## Rattus norvegicus Aldehyde oxidase 2 (Aox2)

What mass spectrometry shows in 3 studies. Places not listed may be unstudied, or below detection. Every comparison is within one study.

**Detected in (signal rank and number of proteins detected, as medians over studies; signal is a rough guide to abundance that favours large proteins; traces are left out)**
- bone marrow mesenchymal stromal cells	rank 4600 of 7300 (1 study)

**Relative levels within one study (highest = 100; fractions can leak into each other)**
- liver 100, spleen 16, testis 5

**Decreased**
- bronchopulmonary dysplasia model with vehicle vs sham [lungs of neonatal rats]: quantified only in Sham (n=6)